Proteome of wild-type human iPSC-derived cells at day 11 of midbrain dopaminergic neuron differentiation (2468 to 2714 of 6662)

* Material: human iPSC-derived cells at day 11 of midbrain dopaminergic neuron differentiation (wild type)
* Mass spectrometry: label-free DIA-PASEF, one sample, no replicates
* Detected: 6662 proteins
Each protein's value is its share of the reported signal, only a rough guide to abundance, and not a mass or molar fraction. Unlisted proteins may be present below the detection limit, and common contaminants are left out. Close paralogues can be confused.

2468. PEX5 (Peroxisomal targeting signal 1 receptor)	66 ppm
2469. HECTD1 (E3 ubiquitin-protein ligase HECTD1)	66 ppm
2470. PGM2 (Phosphopentomutase)	66 ppm
2471. PCNP (PEST proteolytic signal-containing nuclear protein)	66 ppm
2472. PCBD1 (Pterin-4-alpha-carbinolamine dehydratase)	66 ppm
2473. PHLDB1 (Pleckstrin homology-like domain family B member 1)	66 ppm
2474. UPF3B (Regulator of nonsense transcripts 3B)	66 ppm
2475. RRP12 (RRP12-like protein)	66 ppm
2476. NCLN (BOS complex subunit NCLN)	66 ppm
2477. CUL4A (Cullin-4A)	66 ppm
2478. LIN28B (Protein lin-28 homolog B)	66 ppm
2479. DARS2 (Aspartate--tRNA ligase, mitochondrial)	66 ppm
2480. RSBN1 (Lysine-specific demethylase 9)	66 ppm
2481. ILVBL (2-hydroxyacyl-CoA lyase 2)	66 ppm
2482. HAUS4 (HAUS augmin-like complex subunit 4)	66 ppm
2483. ARL6IP4 (ADP-ribosylation factor-like protein 6-interacting protein 4)	66 ppm
2484. CDC34 (Ubiquitin-conjugating enzyme E2 R1)	66 ppm
2485. FECH (Ferrochelatase, mitochondrial)	66 ppm
2486. SRBD1 (S1 RNA-binding domain-containing protein 1)	66 ppm
2487. PCBP4 (Poly(rC)-binding protein 4)	66 ppm
2488. MAP4K3 (Mitogen-activated protein kinase kinase kinase kinase 3)	66 ppm
2489. GRK6 (G protein-coupled receptor kinase 6)	66 ppm
2490. UFC1 (Ubiquitin-fold modifier-conjugating enzyme 1)	66 ppm
2491. RRM2 (Ribonucleoside-diphosphate reductase subunit M2)	65 ppm
2492. WDR82 (WD repeat-containing protein 82)	65 ppm
2493. AK4 (Adenylate kinase 4, mitochondrial)	65 ppm
2494. PPIL3 (Peptidyl-prolyl cis-trans isomerase-like 3)	65 ppm
2495. PRKAR2A (cAMP-dependent protein kinase type II-alpha regulatory subunit)	65 ppm
2496. GOLT1B (Vesicle transport protein GOT1B)	65 ppm
2497. WASF2 (Actin-binding protein WASF2)	65 ppm
2498. CLINT1 (Clathrin interactor 1)	65 ppm
2499. EXOC1 (Exocyst complex component 1)	65 ppm
2500. EPB41L5 (Band 4.1-like protein 5)	65 ppm
2501. GBF1 (Golgi-specific brefeldin A-resistance guanine nucleotide exchange factor 1)	65 ppm
2502. NPTN (Neuroplastin)	65 ppm
2503. AGO2 (Protein argonaute-2)	65 ppm
2504. NRP1 (Neuropilin-1)	65 ppm
2505. ARHGEF2 (Rho guanine nucleotide exchange factor 2)	65 ppm
2506. HSP90AB4P (Putative heat shock protein HSP 90-beta 4)	65 ppm
2507. L1TD1 (LINE-1 type transposase domain-containing protein 1)	65 ppm
2508. QRSL1 (Glutamyl-tRNA(Gln) amidotransferase subunit A, mitochondrial)	65 ppm
2509. S100A13 (Protein S100-A13)	65 ppm
2510. MRPS28 (Small ribosomal subunit protein bS1m)	65 ppm
2511. PPM1A (Protein phosphatase 1A)	65 ppm
2512. TAX1BP3 (Tax1-binding protein 3)	65 ppm
2513. KIF21A (Kinesin-like protein KIF21A)	65 ppm
2514. CEMIP2 (Cell surface hyaluronidase CEMIP2)	65 ppm
2515. SCAMP1 (Secretory carrier-associated membrane protein 1)	65 ppm
2516. RAB13 (Ras-related protein Rab-13)	65 ppm
2517. BRK1 (Protein BRICK1)	65 ppm
2518. PML (Protein PML)	65 ppm
2519. NDUFB8 (NADH dehydrogenase [ubiquinone] 1 beta subcomplex subunit 8, mitochondrial)	65 ppm
2520. EPN1 (Epsin-1)	65 ppm
2521. IMP3 (U3 small nucleolar ribonucleoprotein protein IMP3)	65 ppm
2522. SIN3A (Paired amphipathic helix protein Sin3a)	65 ppm
2523. STAT3 (Signal transducer and activator of transcription 3)	65 ppm
2524. LLGL1 (Lethal(2) giant larvae protein homolog 1)	65 ppm
2525. TWF1 (Twinfilin-1)	65 ppm
2526. SMAD5 (Mothers against decapentaplegic homolog 5)	65 ppm
2527. RNF214 (RING finger protein 214)	65 ppm
2528. LSR (Lipolysis-stimulated lipoprotein receptor)	64 ppm
2529. WDR12 (Ribosome biogenesis protein WDR12)	64 ppm
2530. ANKS1A (Ankyrin repeat and SAM domain-containing protein 1A)	64 ppm
2531. PFKFB4 (6-phosphofructo-2-kinase/fructose-2,6-bisphosphatase 4)	64 ppm
2532. WBP11 (WW domain-binding protein 11)	64 ppm
2533. SNAPIN (SNARE-associated protein Snapin)	64 ppm
2534. PAAF1 (Proteasomal ATPase-associated factor 1)	64 ppm
2535. PPP3CA (Protein phosphatase 3 catalytic subunit alpha)	64 ppm
2536. SACM1L (Phosphatidylinositol-3-phosphatase SAC1)	64 ppm
2537. PPP2R5E (Serine/threonine-protein phosphatase 2A 56 kDa regulatory subunit epsilon isoform)	64 ppm
2538. COPZ1 (Coatomer subunit zeta-1)	64 ppm
2539. LSM14A (Protein LSM14 homolog A)	64 ppm
2540. BOD1 (Biorientation of chromosomes in cell division protein 1)	64 ppm
2541. RNF121 (E3 ubiquitin ligase RNF121)	64 ppm
2542. ZMYM3 (Zinc finger MYM-type protein 3)	64 ppm
2543. PRRC2B (Protein PRRC2B)	64 ppm
2544. RBM17 (Splicing factor 45)	64 ppm
2545. CASK (Peripheral plasma membrane protein CASK)	64 ppm
2546. ATAD2B (ATPase family AAA domain-containing protein 2B)	64 ppm
2547. ZNF326 (DBIRD complex subunit ZNF326)	64 ppm
2548. RRP9 (U3 small nucleolar RNA-interacting protein 2)	64 ppm
2549. FLOT1 (Flotillin-1)	64 ppm
2550. DMAP1 (DNA methyltransferase 1-associated protein 1)	64 ppm
2551. NQO1 (NAD(P)H dehydrogenase [quinone] 1)	64 ppm
2552. EXOSC2 (Exosome complex component RRP4)	64 ppm
2553. AP1G2 (AP-1 complex subunit gamma-like 2)	64 ppm
2554. DIPK2A (Divergent protein kinase domain 2A)	64 ppm
2555. PPP6C (Serine/threonine-protein phosphatase 6 catalytic subunit)	64 ppm
2556. TMA16 (Translation machinery-associated protein 16)	64 ppm
2557. DNAJC2 (DnaJ homolog subfamily C member 2)	63 ppm
2558. WDR54 (WD repeat-containing protein 54)	63 ppm
2559. FAHD1 (Oxaloacetate tautomerase FAHD1, mitochondrial)	63 ppm
2560. ERAP1 (Endoplasmic reticulum aminopeptidase 1)	63 ppm
2561. CTU1 (Cytoplasmic tRNA 2-thiolation protein 1)	63 ppm
2562. BRCC3 (Lys-63-specific deubiquitinase BRCC36)	63 ppm
2563. MRPS6 (Small ribosomal subunit protein bS6m)	63 ppm
2564. ABHD16A (Phosphatidylserine lipase ABHD16A)	63 ppm
2565. ZMYM2 (Zinc finger MYM-type protein 2)	63 ppm
2566. NDUFAF4 (NADH dehydrogenase [ubiquinone] 1 alpha subcomplex assembly factor 4)	63 ppm
2567. GALNT7 (N-acetylgalactosaminyltransferase 7)	63 ppm
2568. OSBPL9 (Oxysterol-binding protein-related protein 9)	63 ppm
2569. CSNK1A1 (Casein kinase I isoform alpha)	63 ppm
2570. FARP2 (FERM, ARHGEF and pleckstrin domain-containing protein 2)	63 ppm
2571. RSL24D1 (Probable ribosome biogenesis protein RLP24)	63 ppm
2572. NDUFAB1 (Acyl carrier protein, mitochondrial)	63 ppm
2573. BCKDHA (2-oxoisovalerate dehydrogenase subunit alpha, mitochondrial)	63 ppm
2574. IVNS1ABP (Influenza virus NS1A-binding protein)	63 ppm
2575. STAU2 (Double-stranded RNA-binding protein Staufen homolog 2)	63 ppm
2576. CHMP1A (Charged multivesicular body protein 1a)	63 ppm
2577. BABAM2 (BRISC and BRCA1-A complex member 2)	63 ppm
2578. HIKESHI (Protein Hikeshi)	63 ppm
2579. EIF1B (Eukaryotic translation initiation factor 1b)	63 ppm
2580. EMC2 (ER membrane protein complex subunit 2)	63 ppm
2581. SYNE2 (Nesprin-2)	63 ppm
2582. CPSF4 (Cleavage and polyadenylation specificity factor subunit 4)	63 ppm
2583. USP11 (Ubiquitin carboxyl-terminal hydrolase 11)	63 ppm
2584. B4GALT4 (Beta-1,4-galactosyltransferase 4)	63 ppm
2585. MPI (Mannose-6-phosphate isomerase)	63 ppm
2586. NDUFA4 (Cytochrome c oxidase subunit NDUFA4)	63 ppm
2587. DHRS4 (Dehydrogenase/reductase SDR family member 4)	63 ppm
2588. HSDL1 (Inactive hydroxysteroid dehydrogenase-like protein 1)	63 ppm
2589. SAP30BP (SAP30-binding protein)	63 ppm
2590. RIOX1 (Ribosomal oxygenase 1)	63 ppm
2591. SETD1A (Histone-lysine N-methyltransferase SETD1A)	63 ppm
2592. SCAF8 (SR-related and CTD-associated factor 8)	62 ppm
2593. SRRM1 (Serine/arginine repetitive matrix protein 1)	62 ppm
2594. HDDC2 (5'-deoxynucleotidase HDDC2)	62 ppm
2595. JAM3 (Junctional adhesion molecule C)	62 ppm
2596. TRNT1 (CCA tRNA nucleotidyltransferase 1, mitochondrial)	62 ppm
2597. TMEM245 (Transmembrane protein 245)	62 ppm
2598. CAPN5 (Calpain-5)	62 ppm
2599. EXOC4 (Exocyst complex component 4)	62 ppm
2600. WAC (WW domain-containing adapter protein with coiled-coil)	62 ppm
2601. MTFP1 (Mitochondrial fission process protein 1)	62 ppm
2602. ADK (Adenosine kinase)	62 ppm
2603. SREK1 (Splicing regulatory glutamine/lysine-rich protein 1)	62 ppm
2604. LLGL2 (LLGL scribble cell polarity complex component 2)	62 ppm
2605. CUL4B (Cullin-4B)	62 ppm
2606. YIPF4 (Protein YIPF4)	62 ppm
2607. CLCN7 (H(+)/Cl(-) exchange transporter 7)	62 ppm
2608. STRN3 (Striatin-3)	62 ppm
2609. CYP1B1 (Cytochrome P450 1B1)	62 ppm
2610. WASH3P/WASH2P (Putative WAS protein family homolog 3)	62 ppm
2611. FYTTD1 (UAP56-interacting factor)	62 ppm
2612. LETM1 (Mitochondrial proton/calcium exchanger protein)	62 ppm
2613. SLC2A3 (Solute carrier family 2, facilitated glucose transporter member 3)	62 ppm
2614. NSA2 (Ribosome biogenesis protein NSA2 homolog)	62 ppm
2615. ERBB2 (Receptor tyrosine-protein kinase erbB-2)	62 ppm
2616. VAT1L (Synaptic vesicle membrane protein VAT-1 homolog-like)	62 ppm
2617. CNTFR (Ciliary neurotrophic factor receptor subunit alpha)	62 ppm
2618. NFYC (Nuclear transcription factor Y subunit gamma)	62 ppm
2619. RAB35 (Ras-related protein Rab-35)	62 ppm
2620. MYO3B (Myosin-IIIb)	62 ppm
2621. DNMT1 (DNA (cytosine-5)-methyltransferase 1)	62 ppm
2622. ORMDL2 (ORM1-like protein 2)	61 ppm
2623. ZCCHC4 (rRNA N(6)-adenosine-methyltransferase ZCCHC4)	61 ppm
2624. PEX19 (Peroxisomal biogenesis factor 19)	61 ppm
2625. UBE3A (Ubiquitin-protein ligase E3A)	61 ppm
2626. PLEKHA5 (Pleckstrin homology domain-containing family A member 5)	61 ppm
2627. LRCH1 (Leucine-rich repeat and calponin homology domain-containing protein 1)	61 ppm
2628. LIMS1 (LIM and senescent cell antigen-like-containing domain protein 1)	61 ppm
2629. ACVR1 (Activin receptor type-1)	61 ppm
2630. GSTM2 (Glutathione S-transferase Mu 2)	61 ppm
2631. GPT2 (Alanine aminotransferase 2)	61 ppm
2632. TMSB15A/TMSB15B/TMSB15C (Thymosin beta-15A)	61 ppm
2633. TXNRD1 (Thioredoxin reductase 1, cytoplasmic)	61 ppm
2634. DDX54 (ATP-dependent RNA helicase DDX54)	61 ppm
2635. KIF4A (Chromosome-associated kinesin KIF4A)	61 ppm
2636. CELF2 (CUGBP Elav-like family member 2)	61 ppm
2637. HTATSF1 (17S U2 SnRNP complex component HTATSF1)	61 ppm
2638. RPP25 (Ribonuclease P protein subunit p25)	61 ppm
2639. PEPD (Xaa-Pro dipeptidase)	61 ppm
2640. COA6 (Cytochrome c oxidase assembly factor 6 homolog)	61 ppm
2641. KRR1 (KRR1 small subunit processome component homolog)	61 ppm
2642. BCR (Breakpoint cluster region protein)	61 ppm
2643. VRK2 (Serine/threonine-protein kinase VRK2)	61 ppm
2644. SNX27 (Sorting nexin-27)	61 ppm
2645. CSRP1 (Cysteine and glycine-rich protein 1)	61 ppm
2646. APTX (Aprataxin)	61 ppm
2647. TMEM11 (Transmembrane protein 11, mitochondrial)	61 ppm
2648. UQCRFS1 (Cytochrome b-c1 complex subunit Rieske, mitochondrial)	61 ppm
2649. TPM2 (Tropomyosin beta chain)	61 ppm
2650. RPS4Y1 (Small ribosomal subunit protein eS4, Y isoform 1)	60 ppm
2651. UBAP2 (Ubiquitin-associated protein 2)	60 ppm
2652. BLVRA (Biliverdin reductase A)	60 ppm
2653. RALGPS2 (Ras-specific guanine nucleotide-releasing factor RalGPS2)	60 ppm
2654. PUM3 (Pumilio homolog 3)	60 ppm
2655. CHMP2A (Charged multivesicular body protein 2a)	60 ppm
2656. AHCTF1 (Protein ELYS)	60 ppm
2657. VAMP8 (Vesicle-associated membrane protein 8)	60 ppm
2658. TTC4 (Tetratricopeptide repeat protein 4)	60 ppm
2659. ATG7 (Ubiquitin-like modifier-activating enzyme ATG7)	60 ppm
2660. PSMD10 (26S proteasome non-ATPase regulatory subunit 10)	60 ppm
2661. MEX3A (RNA-binding protein MEX3A)	60 ppm
2662. WNK3 (Serine/threonine-protein kinase WNK3)	60 ppm
2663. BOP1 (Ribosome biogenesis protein BOP1)	60 ppm
2664. ALDH1A3 (Retinaldehyde dehydrogenase 3)	60 ppm
2665. INTS6 (Integrator complex subunit 6)	60 ppm
2666. SMN1 (Survival motor neuron protein)	60 ppm
2667. PURB (Transcriptional regulator protein Pur-beta)	60 ppm
2668. FMR1 (Fragile X messenger ribonucleoprotein 1)	60 ppm
2669. MIX23 (Protein MIX23)	60 ppm
2670. PPAN (Suppressor of SWI4 1 homolog)	60 ppm
2671. GEMIN7 (Gem-associated protein 7)	60 ppm
2672. RUFY1 (RUN and FYVE domain-containing protein 1)	60 ppm
2673. NOC3L (Nucleolar complex protein 3 homolog)	60 ppm
2674. GFM1 (Elongation factor G, mitochondrial)	60 ppm
2675. TRMT10C (tRNA methyltransferase 10 homolog C)	60 ppm
2676. NELL2 (Protein kinase C-binding protein NELL2)	60 ppm
2677. APP (Amyloid-beta precursor protein)	60 ppm
2678. TMEM106B (Transmembrane protein 106B)	60 ppm
2679. STUB1 (E3 ubiquitin-protein ligase CHIP)	60 ppm
2680. TUBG1 (Tubulin gamma-1 chain)	60 ppm
2681. PPWD1 (Peptidylprolyl isomerase domain and WD repeat-containing protein 1)	59 ppm
2682. SPAG9 (C-Jun-amino-terminal kinase-interacting protein 4)	59 ppm
2683. TRIM25 (E3 ubiquitin/ISG15 ligase TRIM25)	59 ppm
2684. TPD52L1 (Tumor protein D53)	59 ppm
2685. FBN3 (Fibrillin-3)	59 ppm
2686. CYB5B (Cytochrome b5 type B)	59 ppm
2687. GOLGA5 (Golgin subfamily A member 5)	59 ppm
2688. WASHC5 (WASH complex subunit 5)	59 ppm
2689. CUL5 (Cullin-5)	59 ppm
2690. MSMO1 (Methylsterol monooxygenase 1)	59 ppm
2691. PTPN23 (Tyrosine-protein phosphatase non-receptor type 23)	59 ppm
2692. BPNT1 (3'(2'),5'-bisphosphate nucleotidase 1)	59 ppm
2693. FBXO22 (F-box only protein 22)	59 ppm
2694. PDPR (Pyruvate dehydrogenase phosphatase regulatory subunit, mitochondrial)	59 ppm
2695. HS2ST1 (Heparan sulfate 2-O-sulfotransferase 1)	59 ppm
2696. SEC16A (Protein transport protein Sec16A)	59 ppm
2697. CDK5RAP3 (CDK5 regulatory subunit-associated protein 3)	59 ppm
2698. YTHDF2 (YTH domain-containing family protein 2)	59 ppm
2699. PPP1R21 (Protein phosphatase 1 regulatory subunit 21)	59 ppm
2700. GPC6 (Glypican-6)	59 ppm
2701. MED8 (Mediator of RNA polymerase II transcription subunit 8)	59 ppm
2702. TRIM24 (Transcription intermediary factor 1-alpha)	59 ppm
2703. ACSL4 (Long-chain-fatty-acid--CoA ligase 4)	59 ppm
2704. ISCU (Iron-sulfur cluster assembly enzyme ISCU)	59 ppm
2705. EML2 (Echinoderm microtubule-associated protein-like 2)	59 ppm
2706. CD276 (CD276 antigen)	59 ppm
2707. GPN1 (GPN-loop GTPase 1)	59 ppm
2708. RAVER1 (Ribonucleoprotein PTB-binding 1)	59 ppm
2709. PCOLCE2 (Procollagen C-endopeptidase enhancer 2)	59 ppm
2710. PSMG3 (Proteasome assembly chaperone 3)	59 ppm
2711. ZNF516 (Zinc finger protein 516)	59 ppm
2712. MRC2 (C-type mannose receptor 2)	59 ppm
2713. GPX8 (Probable glutathione peroxidase 8)	59 ppm
2714. NF1 (Neurofibromin)	59 ppm